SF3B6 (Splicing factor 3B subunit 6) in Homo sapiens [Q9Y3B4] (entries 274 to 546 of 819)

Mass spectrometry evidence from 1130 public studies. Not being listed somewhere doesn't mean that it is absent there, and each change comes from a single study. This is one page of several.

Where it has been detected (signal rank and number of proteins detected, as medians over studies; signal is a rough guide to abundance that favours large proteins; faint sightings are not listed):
- MDA-MB-415 cells	rank 1400 of 4000 (1 study)
- cancer-associated fibroblasts	rank 1800 of 6700 (2 studies, 1100 to 2400)
- SCaBER cells	rank 1600 of 5400 (1 study)
- HGEK-16 gingival keratinocytes	rank 1200 of 3100 (1 study)
- bone marrow mesenchymal stem cells	rank 1600 of 5500 (2 studies, 1300 to 1900)
- nasal epithelium ALI culture (Homo sapiens with Severe acute respiratory syndrome coronavirus 2)	rank 1400 of 4300 (1 study)
- SNU-423 cells	rank 1800 of 6600 (1 study)
- skin fibroblasts	rank 1400 of 4400 (5 studies, 600 to 2100)
- HGEK-16 gingival keratinocytes (Homo sapiens with Aggregatibacter aphrophilus)	rank 1300 of 3300 (1 study)
- SUM159PT cells	rank 1700 of 6000 (4 studies, 570 to 2500)
- OCI-AML2 cells	rank 1600 of 5200 (2 studies, 1200 to 2000)
- brain microvascular endothelial cells	rank 1500 of 4900 (5 studies, 1100 to 1700)
- luminal progenitor cells	rank 1700 of 5800 (1 study)
- LGG275 astrocytoma cells	rank 1600 of 5300 (1 study)
- SD-1 cells	rank 1700 of 5700 (1 study)
- OVCAR-8 cells	rank 1800 of 6300 (2 studies, 1500 to 2000)
- A549-ACE2 cells (Homo sapiens with Severe acute respiratory syndrome coronavirus 2)	rank 1700 of 5700 (3 studies, 1400 to 1800)
- Kasumi-1 cells	rank 1500 of 4500 (3 studies, 1100 to 1700)
- myotubes	rank 1300 of 3700 (2 studies, 1200 to 1500)
- KG-1 cells	rank 1700 of 6000 (1 study)
- SU.86.86 cells	rank 2000 of 7900 (1 study)
- brain organoids (Homo sapiens with Oropouche virus)	rank 1600 of 5200 (1 study)
- HGEK-16 gingival keratinocytes (Homo sapiens with Aggregatibacter aphrophilus with Aggregatibacter actinomycetemcomitans)	rank 1300 of 3300 (1 study)
- DLD-1 cells	rank 1400 of 3800 (9 studies, middle half 1300 to 1500)
- 1321N1 cells	rank 2300 of 11000 (1 study)
- WM239A cells	rank 1900 of 7200 (1 study)
- articular chondrocytes	rank 1900 of 7200 (1 study)
- breast tumor	rank 1400 of 4100 (5 studies, 810 to 2900)
- cultured cancer cells	rank 2100 of 8300 (1 study)
- Huh7 cells (Homo sapiens with Severe acute respiratory syndrome coronavirus 2)	rank 1700 of 5900 (2 studies, 1600 to 1900)
- SK-N-SH cells	rank 1300 of 3300 (1 study)
- iPSC-derived neuronal cells	rank 2000 of 7600 (1 study)
- KMS-34 cells	rank 1500 of 4700 (1 study)
- MRC-5 cells (Homo sapiens with Simian adenovirus Y25 with Severe acute respiratory syndrome coronavirus 2)	rank 1700 of 5900 (1 study)
- MO3.13 cells	rank 1000 of 2000 (3 studies, 470 to 1300)
- HGEK-16 gingival keratinocytes (Homo sapiens with Aggregatibacter actinomycetemcomitans)	rank 1300 of 3300 (1 study)
- lung microvascular endothelial cells	rank 1500 of 4600 (1 study)
- thymus	rank 1300 of 3100 (1 study)
- AML blasts	rank 1700 of 5800 (2 studies, 1500 to 2000)
- cholangiocytes	rank 2000 of 7500 (1 study)
- NALM-6 cells	rank 2100 of 8100 (1 study)
- induced neurons	rank 1900 of 6700 (4 studies, 1300 to 2400)
- OV231 cells	rank 1900 of 7200 (1 study)
- monocyte-derived macrophages	rank 1700 of 5800 (5 studies, 1100 to 2600)
- jejunal enterocytes	rank 1800 of 6200 (1 study)
- HFFF-TERT fibroblasts (Homo sapiens with human cytomegalovirus)	rank 1700 of 5800 (1 study)
- BT-549 cells	rank 1800 of 5900 (4 studies, 1400 to 4900)
- SK-MEL-239 cells	rank 1600 of 4700 (1 study)
- iPSC-derived astrocytes	rank 1900 of 6800 (4 studies, 1100 to 3400)
- SF188 cells	rank 1200 of 2800 (1 study)
- cortical plate	rank 1200 of 2600 (1 study)
- MDA-MB-468 cells	rank 1700 of 5400 (4 studies, 1400 to 2800)
- Mast97 cells	rank 2200 of 8700 (1 study)
- colorectal cancer organoids	rank 1800 of 6200 (3 studies, 1800 to 1900)
- transplanted colon organoids	rank 1600 of 4700 (1 study)
- MDA-MB-231 cells	rank 1600 of 4700 (31 studies, middle half 1200 to 1800)
- triple-negative breast cancer cells	rank 1100 of 2300 (1 study)
- endometrium	rank 1500 of 4000 (1 study)
- SK-N-SH cells (Homo sapiens with West Nile virus)	rank 1300 of 3200 (1 study)
- NCI-H23 cells	rank 1700 of 5400 (2 studies, 1600 to 1900)
- epidermis of skin equivalent	rank 1400 of 3700 (1 study)
- A549-ACE2 cells (Homo sapiens with Severe acute respiratory syndrome-related coronavirus)	rank 1800 of 5700 (1 study)
- bone marrow mesenchymal progenitor cells	rank 1400 of 3500 (1 study)
- KURAMOCHI cells	rank 1700 of 5100 (1 study)
- pancreatic duct-like organoids	rank 1700 of 5200 (2 studies, 1400 to 2000)
- OVSAHO cells	rank 1700 of 5000 (1 study)
- CD34+ bone marrow cells	rank 1500 of 4100 (1 study)
- MEG-01 cells	rank 2000 of 7300 (2 studies, 1500 to 2500)
- SK-OV-3 cells	rank 1600 of 4800 (3 studies, 1300 to 1800)
- SK-N-SH cells (Homo sapiens with Japanese encephalitis virus)	rank 1300 of 3200 (1 study)
- 22Rv1 cells	rank 1700 of 5100 (8 studies, middle half 1300 to 1900)
- PL45 cells	rank 1200 of 2500 (1 study)
- KM12 cells	rank 1800 of 5500 (2 studies, 780 to 2700)
- fibroblasts	rank 1800 of 5700 (6 studies, 670 to 3100)
- cartilage chondrocytes	rank 1300 of 3100 (1 study)
- pancreatic stellate cells	rank 1500 of 4200 (1 study)
- peripheral blood mononuclear cells	rank 1900 of 6100 (4 studies, 840 to 3200)
- circulating osteoprogenitor cells	rank 1300 of 2900 (1 study)
- BPH1 cells	rank 940 of 1600 (1 study)
- THP-1 macrophages	rank 1700 of 4800 (8 studies, middle half 1400 to 2100)
- glioblastoma cells	rank 1800 of 5400 (4 studies, 1100 to 2800)
- Ewing sarcoma cells	rank 2000 of 7300 (1 study)
- Caco-2 cells	rank 1700 of 4900 (6 studies, 650 to 2500)
- coronary artery endothelial cells	rank 1600 of 4700 (3 studies, 1500 to 1800)
- MDA-MB-436 cells	rank 970 of 1600 (1 study)
- Mono-Mac-6 cells	rank 1900 of 6000 (1 study)
- Hs 578T cells	rank 1800 of 5600 (2 studies)
- cortical neurons	rank 1100 of 2200 (1 study)
- PEO1 cells	rank 1900 of 6300 (1 study)
- Caki-1 cells	rank 1300 of 2800 (2 studies, 1200 to 1300)
- jejunal mucosa	rank 1900 of 6400 (1 study)
- melanoma tumor	rank 1300 of 2700 (1 study)
- SK-N-BE(2) cells (Homo sapiens with Human alphaherpesvirus 3)	rank 1800 of 5600 (1 study)
- head and neck squamous cell carcinoma tumor	rank 2300 of 9200 (1 study)
- MCF10A cells	rank 1700 of 4900 (8 studies, middle half 1400 to 2100)
- osteoblasts	rank 2100 of 7100 (1 study)
- T47D cells	rank 1600 of 4300 (6 studies, 640 to 2000)
- NB1 cells	rank 2200 of 8300 (2 studies, 1600 to 2900)
- AC16 cells (Homo sapiens with Severe acute respiratory syndrome coronavirus 2)	rank 1600 of 4400 (1 study)
- activated CD4+ T cells	rank 1500 of 3400 (1 study)
- A549 cells (Homo sapiens with Human adenovirus C serotype 5)	rank 1900 of 5600 (1 study)
- induced regulatory T cells	rank 1500 of 3500 (1 study)
- 1BR3-hTERT cells	rank 2100 of 7400 (1 study)
- umbilical vein endothelial cells	rank 1900 of 5900 (3 studies, 1800 to 2200)
- lung	rank 1800 of 5300 (6 studies, 1400 to 3200)
- UM-UC-3 cells	rank 1600 of 4100 (2 studies, 1500 to 1700)
- umbilical cord blood	rank 1200 of 2200 (1 study)
- KYSE-270 cells	rank 2300 of 8300 (1 study)
- A549 cells (Homo sapiens with Simian adenovirus Y25 with Severe acute respiratory syndrome coronavirus 2)	rank 2000 of 6400 (1 study)
- prostate	rank 1700 of 4700 (2 studies, 1600 to 1800)
- pancreatic neuroendocrine neoplasm	rank 2100 of 7000 (1 study)
- bladder cancer cell lines	rank 1800 of 4900 (1 study)
- H1792 cells	rank 1400 of 2900 (1 study)
- dermal lymphatic endothelial cells	rank 1700 of 4600 (1 study)
- CD8+ T cells	rank 1300 of 2800 (2 studies, 1000 to 1600)
- LN-229 cells	rank 1400 of 2900 (1 study)
- HaCaT cells	rank 1600 of 3900 (7 studies, 580 to 2400)
- enteroids	rank 2000 of 6300 (1 study)
- KCNR cells	rank 2400 of 8700 (1 study)
- monocyte-derived mature dendritic cells (Homo sapiens with Human alphaherpesvirus 1)	rank 1600 of 3900 (1 study)
- PNT1A cells	rank 1900 of 5300 (1 study)
- MKL-1 cells (Homo sapiens with Merkel cell polyomavirus)	rank 1600 of 3900 (1 study)
- iPSC-derived microglia	rank 2100 of 6700 (2 studies, 2000 to 2200)
- H1975 cells	rank 1400 of 3000 (1 study)
- Huh7 cells (Homo sapiens with MERS coronavirus)	rank 2100 of 6900 (1 study)
- MOLT-4 cells	rank 1900 of 5600 (2 studies, 1500 to 2400)
- liver sinusoidal endothelial cells	rank 2100 of 6800 (1 study)
- valve interstitial cells	rank 2200 of 7600 (1 study)
- LNCaP-abl cells	rank 1100 of 1900 (1 study)
- aortic endothelial cells	rank 2000 of 6100 (2 studies, 1600 to 2500)
- 451Lu cells	rank 1600 of 4000 (1 study)
- ovarian tumor	rank 2200 of 7300 (3 studies, 1500 to 2500)
- BxPC-3 cells	rank 1300 of 2400 (1 study)
- left ventricle myocardium	rank 1400 of 2800 (1 study)
- A549 cells	rank 2100 of 6400 (25 studies, middle half 1400 to 2500)
- pancreatic tumor	rank 2400 of 8200 (2 studies, 1800 to 2900)
- HPAC cells	rank 1300 of 2400 (1 study)
- tumor pericytes	rank 2000 of 5600 (1 study)
- monocytes	rank 1500 of 3400 (2 studies, 1400 to 1600)
- CaOV3 cells	rank 1900 of 5000 (1 study)
- bone marrow leukemic blasts	rank 1200 of 2200 (1 study)
- fibroblasts (Homo sapiens with human cytomegalovirus)	rank 2200 of 6600 (1 study)
- HBEC3-KT cells	rank 1800 of 4600 (1 study)
- AsPC-1 cells	rank 1700 of 4000 (3 studies, 1500 to 1900)
- mature monocyte-derived dendritic cells	rank 1600 of 3800 (1 study)
- ARPE-19 cells	rank 2200 of 6600 (2 studies, 2000 to 2300)
- THP-1 cells	rank 2000 of 5500 (14 studies, middle half 1400 to 2400)
- NB4 cells	rank 1900 of 4900 (2 studies, 1400 to 2300)
- intracellular in epithelial cells (Pseudomonas aeruginosa with Homo sapiens)	rank 1700 of 4200 (1 study)
- naive pluripotent stem cells	rank 1800 of 4300 (1 study)
- WaGa cells (Homo sapiens with Merkel cell polyomavirus)	rank 1700 of 4200 (1 study)
- acute myeloid leukemia cells	rank 1800 of 4300 (1 study)
- kidney	rank 1600 of 3400 (4 studies, 1400 to 2600)
- Caco-2 cells (Homo sapiens with Severe acute respiratory syndrome coronavirus 2)	rank 1900 of 5100 (4 studies, 990 to 2700)
- cardiac microtissue	rank 1600 of 3300 (1 study)
- lung tumor	rank 2000 of 5700 (4 studies, 610 to 3600)
- BJ-5ta cells	rank 2200 of 6400 (1 study)
- dermal microvascular endothelial cells	rank 2200 of 6700 (2 studies, 1500 to 3000)
- iPSC-derived cardiac cells	rank 2300 of 6800 (1 study)
- esophagus	rank 1900 of 4600 (4 studies, 900 to 3900)
- HepAD38 cells	rank 1800 of 4400 (1 study)
- LS1034 cells	rank 2400 of 7900 (1 study)
- Calu-3 cells	rank 2400 of 7400 (2 studies, 2200 to 2500)
- NUGC cells	rank 1300 of 2200 (1 study)
- epithelial cells	rank 1500 of 2900 (1 study)
- primary hepatocytes	rank 2000 of 5400 (2 studies, 1900 to 2200)
- mature monocyte-derived dendritic cells (Homo sapiens with human herpesvirus 1)	rank 1700 of 3800 (1 study)
- LNCaP cells	rank 2200 of 6400 (4 studies, 1800 to 3100)
- MD55A3 cells	rank 2400 of 7700 (1 study)
- colon	rank 1800 of 4400 (6 studies, 650 to 2400)
- pancreatic islets	rank 2000 of 5200 (2 studies, 1600 to 2400)
- RPTEC/TERT1 cells	rank 1600 of 3300 (2 studies, 1400 to 1900)
- lentoid bodies	rank 2600 of 8700 (1 study)
- brainstem organoids	rank 1500 of 3000 (1 study)
- LM3 cells	rank 2000 of 5300 (1 study)
- 2102Ep cells	rank 1600 of 3200 (1 study)
- KGN cells	rank 1800 of 4100 (3 studies, 1700 to 2700)
- honeycomb cyst airway	rank 1700 of 3500 (1 study)
- breast	rank 2300 of 6600 (2 studies, 2000 to 2500)
- Patu-T cells	rank 1500 of 2800 (1 study)
- A431/CCKBR cells	rank 1700 of 3500 (1 study)
- mammary xenograft tumor (Homo sapiens with Mus musculus)	rank 2500 of 8100 (1 study)
- pancreatic β-like cell spheroids	rank 1400 of 2400 (1 study)
- ascending colon	rank 1400 of 2300 (1 study)
- rectal cancer	rank 1800 of 4000 (1 study)
- retinal pigment epithelium	rank 2400 of 7100 (1 study)
- colorectal adenoma	rank 2100 of 5200 (2 studies, 940 to 3200)
- Panc 10.05 cells	rank 2100 of 5500 (1 study)
- mature monocyte-derived dendritic cells (Homo sapiens with human herpesvirus 2)	rank 1800 of 3800 (1 study)
- glioblastoma stem cells	rank 1500 of 2900 (2 studies, 1200 to 1900)
- SNU-C5 cells (Homo sapiens with Escherichia coli)	rank 2700 of 9100 (1 study)
- A673 cells	rank 2200 of 5900 (2 studies, 1800 to 2600)
- fibroblasts (Homo sapiens with Human betaherpesvirus 5)	rank 2400 of 6900 (1 study)
- craniopharyngioma	rank 1700 of 3600 (1 study)
- Ewing sarcoma xenograft tumors (Homo sapiens with Mus musculus)	rank 2100 of 5600 (1 study)
- SW480 and SW620 cells	rank 1700 of 3700 (1 study)
- OECM-1 cells	rank 2400 of 6700 (1 study)
- GP2d cells	rank 2300 of 6200 (1 study)
- HK-2 cells (Homo sapiens with Severe acute respiratory syndrome coronavirus 2)	rank 1900 of 4300 (1 study)
- astrocytes (Homo sapiens with Human immunodeficiency virus 1 with Severe acute respiratory syndrome coronavirus 2)	rank 2200 of 5600 (1 study)
- HFFF2 cells (Homo sapiens with Human betaherpesvirus 5)	rank 2400 of 6800 (1 study)
- DKFZ-BT40 cells	rank 2200 of 5600 (1 study)
- C-28/I2 cells	rank 1800 of 3800 (1 study)
- KM12L4a cells	rank 2200 of 5600 (1 study)
- bone marrow plasma cells	rank 2100 of 4900 (2 studies, 1800 to 2400)
- TT cells	rank 2600 of 8100 (1 study)
- OV81.2 cells	rank 2500 of 7200 (1 study)
- HFFF-TERT fibroblasts (Homo sapiens with Vaccinia virus)	rank 2400 of 6900 (2 studies, 2300 to 2600)
- monocyte-derived mature dendritic cells	rank 1800 of 3900 (1 study)
- monocyte-derived mature dendritic cells (Homo sapiens with Human alphaherpesvirus 2)	rank 1800 of 3900 (1 study)
- olfactory neuroepithelial cells	rank 1600 of 2900 (1 study)
- keratinocytes	rank 1900 of 4200 (5 studies, 1200 to 2000)
- Capan-2 cells	rank 1500 of 2400 (3 studies, 1400 to 2000)
- ABC-1 cells	rank 1700 of 3300 (1 study)
- colon goblet cells	rank 2400 of 6800 (1 study)
- SNU-C5 cells	rank 2700 of 8000 (1 study)
- HFFF-TERT fibroblasts	rank 2500 of 6900 (2 studies, 2400 to 2600)
- HPDE cells	rank 1500 of 2500 (1 study)
- kidney tubules	rank 2100 of 5000 (1 study)
- HFF-1 cells (Homo sapiens with Monkeypox virus)	rank 1700 of 3000 (1 study)
- regulatory T cells	rank 1700 of 3100 (1 study)
- neutrophils	rank 1600 of 2800 (4 studies, 1500 to 1700)
- HFFF2 cells	rank 2500 of 6700 (1 study)
- foreskin fibroblasts	rank 2600 of 7200 (1 study)
- SUIT-2 cells	rank 1500 of 2300 (2 studies, 1300 to 1600)
- SK-N-SH cells (Homo sapiens with Severe acute respiratory syndrome coronavirus 2)	rank 2100 of 4600 (1 study)
- testis	rank 2300 of 5700 (1 study)
- JSQ-3 cells	rank 1700 of 3300 (1 study)
- HEK293T cells (Homo sapiens with Severe acute respiratory syndrome coronavirus 2)	rank 2200 of 5200 (1 study)
- cerebellum	rank 1900 of 3900 (1 study)
- Purkinje cells	rank 1800 of 3400 (1 study)
- meibomian gland carcinoma cells	rank 1900 of 3800 (1 study)
- Huh7 cells (Homo sapiens with SARS coronavirus)	rank 2500 of 6500 (1 study)
- Hs 766T cells	rank 1500 of 2400 (2 studies, 1400 to 1600)
- iPSC-derived neural cells	rank 2800 of 8300 (1 study)
- U251 cells	rank 2300 of 5400 (3 studies, 2200 to 2500)
- neural stem cell spheroids	rank 1600 of 2600 (1 study)
- SQ20B cells	rank 1800 of 3200 (1 study)
- HaCaT cells (Homo sapiens with Human alphaherpesvirus 1)	rank 2400 of 5800 (1 study)
- dermal fibroblasts	rank 2400 of 5700 (8 studies, middle half 1800 to 2800)
- pluripotent stem cell-derived neurons	rank 2000 of 4100 (1 study)
- EA.hy926 cells	rank 2800 of 7900 (2 studies, 860 to 4700)
- iPSC-derived myoblasts	rank 2400 of 5700 (1 study)
- kidney cortex	rank 2500 of 6200 (1 study)
- N/TERT keratinocytes	rank 2200 of 4700 (1 study)
- CFPAC-1 cells	rank 1500 of 2300 (1 study)
- stem cell-derived islets	rank 2200 of 4700 (1 study)
- pericytes	rank 2600 of 6500 (1 study)
- Calu-3 cells (Homo sapiens with Severe acute respiratory syndrome coronavirus 2)	rank 2700 of 7400 (4 studies, 2200 to 3200)
- A-498 cells	rank 2300 of 5300 (2 studies, 1200 to 3400)
- WM-266-4 cells	rank 1600 of 2500 (1 study)
- endothelial cells	rank 2100 of 4300 (1 study)
- ileum	rank 1900 of 3500 (1 study)
- myospheres	rank 1600 of 2500 (1 study)
- thyroid gland	rank 2100 of 4100 (2 studies, 1800 to 2300)
- kidney tubular epithelial cells	rank 3100 of 9200 (1 study)
- DKFZ-BT66 cells	rank 2400 of 5700 (1 study)
- trigeminal ganglion	rank 1500 of 2300 (1 study)
- THP-1 cells (Homo sapiens with Semliki Forest virus)	rank 2300 of 4900 (1 study)
- pancreatic cancer cell lines	rank 1900 of 3500 (1 study)
- astrocytes (Homo sapiens with Severe acute respiratory syndrome coronavirus 2)	rank 2400 of 5600 (1 study)
- CD3+ T cells	rank 1800 of 3100 (1 study)
- granulosa cells	rank 2200 of 4600 (2 studies)
- melanoma	rank 2800 of 7300 (3 studies, 1300 to 2800)
- pancreatic tumor epithelium	rank 1800 of 3200 (1 study)
- OE19 cells	rank 1900 of 3200 (1 study)
- urothelial tumor cells	rank 2000 of 3700 (1 study)
- vertebra	rank 2500 of 5700 (1 study)
- SU-DIPGXIII cells	rank 1700 of 2600 (1 study)
- GAMG cells	rank 2800 of 7000 (2 studies, 1600 to 3900)
- CD34+ hematopoietic stem/progenitor cells	rank 2800 of 7000 (1 study)
- skin	rank 2300 of 4700 (3 studies, 2200 to 2300)
- pericytes (Homo sapiens with Human immunodeficiency virus 1 with Severe acute respiratory syndrome coronavirus 2)	rank 2700 of 6500 (1 study)